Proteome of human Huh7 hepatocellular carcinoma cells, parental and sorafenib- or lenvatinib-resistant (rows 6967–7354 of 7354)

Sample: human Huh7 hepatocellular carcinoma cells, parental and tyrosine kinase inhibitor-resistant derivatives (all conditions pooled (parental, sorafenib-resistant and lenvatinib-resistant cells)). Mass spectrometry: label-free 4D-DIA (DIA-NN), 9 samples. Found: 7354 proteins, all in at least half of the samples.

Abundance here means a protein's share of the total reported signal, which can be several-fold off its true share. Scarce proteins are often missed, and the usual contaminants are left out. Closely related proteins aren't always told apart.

6967. ADAMTSL4 [5.9 ppm]
6968. COL6A1 [5.9 ppm]
6969. MYO7A [5.9 ppm]
6970. DGKI [5.9 ppm]
6971. MROH1 [5.9 ppm]
6972. VPS13B [5.9 ppm]
6973. MIEF2 [5.9 ppm]
6974. OTX1 [5.8 ppm]
6975. PAX6 [5.8 ppm]
6976. KCTD9 [5.8 ppm]
6977. ASF1B [5.8 ppm]
6978. LOXL2 [5.8 ppm]
6979. RAD17 [5.8 ppm]
6980. MOCOS [5.8 ppm]
6981. SGK3 [5.8 ppm]
6982. DPY19L3 [5.8 ppm]
6983. ZNF770 [5.8 ppm]
6984. NICOL1 [5.8 ppm]
6985. PTAR1 [5.8 ppm]
6986. ACBD6 [5.8 ppm]
6987. NCKIPSD [5.7 ppm]
6988. NDRG4 [5.7 ppm]
6989. BTBD2 [5.7 ppm]
6990. PDPK1 [5.7 ppm]
6991. CLN8 [5.7 ppm]
6992. MX2 [5.7 ppm]
6993. SMG1 [5.7 ppm]
6994. DOCK5 [5.7 ppm]
6995. USP30 [5.7 ppm]
6996. MID1 [5.6 ppm]
6997. EEF1A2 [5.6 ppm]
6998. METTL2B [5.6 ppm]
6999. CFB [5.6 ppm]
7000. CTC1 [5.6 ppm]
7001. CENATAC [5.6 ppm]
7002. NRIP1 [5.6 ppm]
7003. E4F1 [5.6 ppm]
7004. PLEKHJ1 [5.6 ppm]
7005. IRF3 [5.6 ppm]
7006. SDSL [5.6 ppm]
7007. B9D1 [5.6 ppm]
7008. HOXC10 [5.6 ppm]
7009. SALL2 [5.6 ppm]
7010. SPRY1 [5.6 ppm]
7011. KIF3B [5.6 ppm]
7012. SLC1A1 [5.5 ppm]
7013. GDE1 [5.5 ppm]
7014. ZNF277 [5.5 ppm]
7015. ESPN [5.5 ppm]
7016. SARG [5.5 ppm]
7017. RPP14 [5.5 ppm]
7018. PRXL2B [5.5 ppm]
7019. TMEM143 [5.5 ppm]
7020. ADIPOQ [5.4 ppm]
7021. AFF3 [5.4 ppm]
7022. POLE [5.4 ppm]
7023. WNK2 [5.4 ppm]
7024. SRCIN1 [5.4 ppm]
7025. KIFAP3 [5.4 ppm]
7026. CADPS2 [5.4 ppm]
7027. TAB2 [5.4 ppm]
7028. ZNF552 [5.4 ppm]
7029. TAF1B [5.4 ppm]
7030. C3orf38 [5.4 ppm]
7031. IMMP2L [5.4 ppm]
7032. ACYP1 [5.4 ppm]
7033. TRADD [5.3 ppm]
7034. ITGB3 [5.3 ppm]
7035. RASSF7 [5.3 ppm]
7036. MAPK7 [5.3 ppm]
7037. SMYD3 [5.3 ppm]
7038. PMS2 [5.3 ppm]
7039. CCDC106 [5.3 ppm]
7040. SESTD1 [5.3 ppm]
7041. OGG1 [5.3 ppm]
7042. FAM193A [5.3 ppm]
7043. EPHA1 [5.2 ppm]
7044. MEX3A [5.2 ppm]
7045. TNFAIP1 [5.2 ppm]
7046. PHYHIPL [5.2 ppm]
7047. SEMA3E [5.2 ppm]
7048. LYSMD3 [5.2 ppm]
7049. RPS6KA1 [5.2 ppm]
7050. SLC2A10 [5.2 ppm]
7051. AEN [5.2 ppm]
7052. LRP2 [5.2 ppm]
7053. ZNF330 [5.2 ppm]
7054. BSPRY [5.2 ppm]
7055. PDE3A [5.1 ppm]
7056. SPRTN [5.1 ppm]
7057. ZNF654 [5.1 ppm]
7058. TCTN3 [5.1 ppm]
7059. AKT2 [5.1 ppm]
7060. ZNRF3 [5.1 ppm]
7061. SERPING1 [5.1 ppm]
7062. TUT1 [5.1 ppm]
7063. ZNF646 [5.1 ppm]
7064. GARRE1 [5.1 ppm]
7065. AIDA [5.1 ppm]
7066. ZSWIM8 [5.1 ppm]
7067. EDRF1 [5.1 ppm]
7068. ZFYVE9 [5.1 ppm]
7069. ZNF3 [5.1 ppm]
7070. PRR14L [5.1 ppm]
7071. SLC35E2B [5 ppm]
7072. PDP2 [5 ppm]
7073. TAF11 [5 ppm]
7074. ZNF714 [5 ppm]
7075. TMEM178B [5 ppm]
7076. PPP1R14B [5 ppm]
7077. CDC7 [5 ppm]
7078. DPY19L4 [5 ppm]
7079. NEK2 [5 ppm]
7080. GEN1 [5 ppm]
7081. OBI1 [5 ppm]
7082. KCTD18 [5 ppm]
7083. SUGCT [5 ppm]
7084. MAP7D3 [5 ppm]
7085. POT1 [5 ppm]
7086. TLK2 [5 ppm]
7087. NEU3 [5 ppm]
7088. TSC22D1 [4.9 ppm]
7089. MLLT10 [4.9 ppm]
7090. OSBPL2 [4.9 ppm]
7091. ARHGEF26 [4.9 ppm]
7092. CNDP1 [4.9 ppm]
7093. ZNF780A [4.9 ppm]
7094. SENP6 [4.9 ppm]
7095. MASTL [4.9 ppm]
7096. VPS8 [4.8 ppm]
7097. ZMAT5 [4.8 ppm]
7098. SDF2 [4.8 ppm]
7099. SV2A [4.8 ppm]
7100. CHST12 [4.8 ppm]
7101. HCFC2 [4.8 ppm]
7102. FRYL [4.8 ppm]
7103. TMEM38A [4.8 ppm]
7104. UCP1 [4.8 ppm]
7105. HAUS7 [4.8 ppm]
7106. UBD [4.8 ppm]
7107. HES1 [4.8 ppm]
7108. ECD [4.8 ppm]
7109. IQCB1 [4.8 ppm]
7110. PDLIM2 [4.7 ppm]
7111. AP4B1 [4.7 ppm]
7112. AKAP7 [4.7 ppm]
7113. CALCOCO1 [4.7 ppm]
7114. ZEB1 [4.7 ppm]
7115. TRIM2 [4.7 ppm]
7116. TMOD1 [4.7 ppm]
7117. TIPIN [4.7 ppm]
7118. PCGF2 [4.6 ppm]
7119. TSEN15 [4.6 ppm]
7120. PIK3R2 [4.6 ppm]
7121. AMPH [4.6 ppm]
7122. GET1 [4.6 ppm]
7123. ZNF71 [4.5 ppm]
7124. ZNF8 [4.5 ppm]
7125. KIF5C [4.5 ppm]
7126. HIRIP3 [4.5 ppm]
7127. RENBP [4.5 ppm]
7128. ZNF35 [4.5 ppm]
7129. SH3RF1 [4.5 ppm]
7130. SCYL3 [4.5 ppm]
7131. SIPA1L2 [4.5 ppm]
7132. UPP1 [4.5 ppm]
7133. LRG1 [4.5 ppm]
7134. GMIP [4.5 ppm]
7135. CASKIN2 [4.5 ppm]
7136. CBX6 [4.5 ppm]
7137. TBC1D22A [4.5 ppm]
7138. CCNL1 [4.5 ppm]
7139. SEMA6A [4.5 ppm]
7140. COX10 [4.5 ppm]
7141. CENPE [4.5 ppm]
7142. NR1H2 [4.5 ppm]
7143. ASTN2 [4.4 ppm]
7144. RFXANK [4.4 ppm]
7145. CYP4F11 [4.4 ppm]
7146. WDR24 [4.4 ppm]
7147. MST1 [4.4 ppm]
7148. GRB7 [4.4 ppm]
7149. RILPL1 [4.4 ppm]
7150. THAP11 [4.3 ppm]
7151. CRADD [4.3 ppm]
7152. DIS3L [4.3 ppm]
7153. ZKSCAN8 [4.3 ppm]
7154. USP40 [4.3 ppm]
7155. FUT11 [4.3 ppm]
7156. DDHD1 [4.3 ppm]
7157. KIF3A [4.3 ppm]
7158. FOXO1 [4.3 ppm]
7159. OTUD5 [4.3 ppm]
7160. ZNF420 [4.3 ppm]
7161. B4GALNT3 [4.3 ppm]
7162. TDRD3 [4.3 ppm]
7163. PCNT [4.3 ppm]
7164. ESPL1 [4.3 ppm]
7165. MTRR [4.2 ppm]
7166. CERK [4.2 ppm]
7167. FAAP100 [4.2 ppm]
7168. APIP [4.2 ppm]
7169. TBX3 [4.2 ppm]
7170. TRAPPC5 [4.2 ppm]
7171. FSTL1 [4.2 ppm]
7172. FBXO3 [4.2 ppm]
7173. FANCB [4.2 ppm]
7174. ASRGL1 [4.1 ppm]
7175. ATL1 [4.1 ppm]
7176. GPRIN3 [4.1 ppm]
7177. PRDM15 [4.1 ppm]
7178. HMGN4 [4.1 ppm]
7179. FOCAD [4.1 ppm]
7180. TATDN2 [4.1 ppm]
7181. NISCH [4.1 ppm]
7182. EML3 [4.1 ppm]
7183. VPS35L [4.1 ppm]
7184. NUBP1 [4.1 ppm]
7185. PRODH [4.1 ppm]
7186. RAPGEF5 [4.1 ppm]
7187. BRAF [4 ppm]
7188. RNF139 [4 ppm]
7189. RTN1 [4 ppm]
7190. SLC25A51 [4 ppm]
7191. DKK1 [4 ppm]
7192. ABCA5 [4 ppm]
7193. BMPER [4 ppm]
7194. MTMR6 [4 ppm]
7195. ZSCAN2 [3.9 ppm]
7196. GCHFR [3.9 ppm]
7197. TLE3 [3.9 ppm]
7198. RGS12 [3.9 ppm]
7199. BAZ2B [3.9 ppm]
7200. CASP2 [3.9 ppm]
7201. PSD3 [3.9 ppm]
7202. GRB14 [3.9 ppm]
7203. LARP1B [3.8 ppm]
7204. ID3 [3.8 ppm]
7205. SMOC1 [3.8 ppm]
7206. AFAP1L1 [3.8 ppm]
7207. NOTCH3 [3.8 ppm]
7208. BCAS3 [3.8 ppm]
7209. NIPA1 [3.8 ppm]
7210. MAPK15 [3.8 ppm]
7211. CD164 [3.8 ppm]
7212. GATA2 [3.8 ppm]
7213. MIGA2 [3.7 ppm]
7214. ZBTB34 [3.7 ppm]
7215. KANSL3 [3.7 ppm]
7216. TTC5 [3.7 ppm]
7217. CGRRF1 [3.7 ppm]
7218. ALS2CL [3.7 ppm]
7219. NUDT7 [3.7 ppm]
7220. TCEAL1 [3.7 ppm]
7221. SLC23A2 [3.7 ppm]
7222. SETD5 [3.7 ppm]
7223. SYNJ2 [3.7 ppm]
7224. DOK1 [3.7 ppm]
7225. DLX6 [3.6 ppm]
7226. GJB1 [3.6 ppm]
7227. NUDT15 [3.6 ppm]
7228. MCC [3.6 ppm]
7229. ZNF33B [3.6 ppm]
7230. ARSJ [3.6 ppm]
7231. MAP1A [3.6 ppm]
7232. EDNRB [3.6 ppm]
7233. COMMD10 [3.6 ppm]
7234. HSPA12A [3.6 ppm]
7235. VSIR [3.6 ppm]
7236. MCOLN2 [3.6 ppm]
7237. ZSCAN12 [3.5 ppm]
7238. PCDHB6 [3.5 ppm]
7239. ATXN7L3 [3.5 ppm]
7240. BUB1B [3.5 ppm]
7241. RAD51C [3.5 ppm]
7242. PHF1 [3.5 ppm]
7243. PNMA3 [3.5 ppm]
7244. BMPR2 [3.5 ppm]
7245. IFI35 [3.5 ppm]
7246. USP1 [3.4 ppm]
7247. USP43 [3.4 ppm]
7248. RNF14 [3.4 ppm]
7249. DENR [3.4 ppm]
7250. EIF2AK4 [3.4 ppm]
7251. MAP4K5 [3.4 ppm]
7252. PRKAR2B [3.4 ppm]
7253. DIP2A [3.4 ppm]
7254. ESCO1 [3.4 ppm]
7255. HIVEP1 [3.4 ppm]
7256. PRMT9 [3.4 ppm]
7257. B4GALT2 [3.4 ppm]
7258. SIMC1 [3.4 ppm]
7259. HLCS [3.4 ppm]
7260. MSI1 [3.4 ppm]
7261. ANGEL1 [3.4 ppm]
7262. SMG6 [3.4 ppm]
7263. XPO6 [3.3 ppm]
7264. NFATC3 [3.3 ppm]
7265. SNCA [3.3 ppm]
7266. RNF5 [3.3 ppm]
7267. KRIT1 [3.3 ppm]
7268. ANO8 [3.3 ppm]
7269. ABCA3 [3.3 ppm]
7270. FYB2 [3.2 ppm]
7271. POLR2M [3.2 ppm]
7272. ANKRD1 [3.2 ppm]
7273. C11orf24 [3.2 ppm]
7274. ENOX2 [3.2 ppm]
7275. ASAP2 [3.2 ppm]
7276. ARL2BP [3.2 ppm]
7277. UNC13D [3.1 ppm]
7278. SH3PXD2A [3.1 ppm]
7279. UBR7 [3.1 ppm]
7280. PAN3 [3.1 ppm]
7281. DPH2 [3.1 ppm]
7282. ZNF708 [3.1 ppm]
7283. SRR [3 ppm]
7284. PSRC1 [3 ppm]
7285. TUFT1 [3 ppm]
7286. DICER1 [3 ppm]
7287. PODXL2 [2.9 ppm]
7288. COPRS [2.9 ppm]
7289. ABL1 [2.9 ppm]
7290. COMMD9 [2.9 ppm]
7291. HERC1 [2.9 ppm]
7292. ZFP62 [2.8 ppm]
7293. TCHH [2.8 ppm]
7294. PDLIM3 [2.8 ppm]
7295. ARMCX2 [2.8 ppm]
7296. RNF123 [2.8 ppm]
7297. COLEC12 [2.8 ppm]
7298. ITPRIPL2 [2.7 ppm]
7299. ETNK1 [2.7 ppm]
7300. C2CD4A [2.7 ppm]
7301. ZKSCAN4 [2.7 ppm]
7302. ATG14 [2.7 ppm]
7303. IRAK1 [2.7 ppm]
7304. ATRIP [2.7 ppm]
7305. ZNF276 [2.6 ppm]
7306. ZNF235 [2.6 ppm]
7307. RNF34 [2.6 ppm]
7308. MXRA7 [2.6 ppm]
7309. PAK5 [2.6 ppm]
7310. ZNF616 [2.6 ppm]
7311. MRTFB [2.6 ppm]
7312. NAA60 [2.6 ppm]
7313. TAB3 [2.5 ppm]
7314. PLA2G7 [2.5 ppm]
7315. CDX2 [2.5 ppm]
7316. TCF12 [2.5 ppm]
7317. SMCR8 [2.5 ppm]
7318. SEMA3A [2.5 ppm]
7319. ZNF274 [2.5 ppm]
7320. GSTCD [2.4 ppm]
7321. CEP120 [2.4 ppm]
7322. BDP1 [2.4 ppm]
7323. SALL1 [2.4 ppm]
7324. DOP1B [2.4 ppm]
7325. SLIT2 [2.4 ppm]
7326. C2orf42 [2.4 ppm]
7327. E2F3 [2.2 ppm]
7328. ABL2 [2.2 ppm]
7329. PRKCH [2.1 ppm]
7330. TTC28 [2.1 ppm]
7331. RADX [2.1 ppm]
7332. TRPC4 [2.1 ppm]
7333. PRRT1B [2 ppm]
7334. SERF2 [1.9 ppm]
7335. FRMD6 [1.9 ppm]
7336. RPAP2 [1.9 ppm]
7337. FMNL3 [1.9 ppm]
7338. MSL3 [1.9 ppm]
7339. VANGL2 [1.8 ppm]
7340. RTTN [1.8 ppm]
7341. KIRREL1 [1.8 ppm]
7342. CEP72 [1.7 ppm]
7343. SYDE1 [1.7 ppm]
7344. PALM3 [1.6 ppm]
7345. HEXIM2 [1.6 ppm]
7346. DDX60L [1.6 ppm]
7347. ABCB4 [1.6 ppm]
7348. DEPDC5 [1.5 ppm]
7349. TYMS [1.5 ppm]
7350. PGLYRP2 [1.5 ppm]
7351. DNAJB5 [1.4 ppm]
7352. FANCG [1.3 ppm]
7353. IFT81 [1 ppm]
7354. LRRN3 [1 ppm]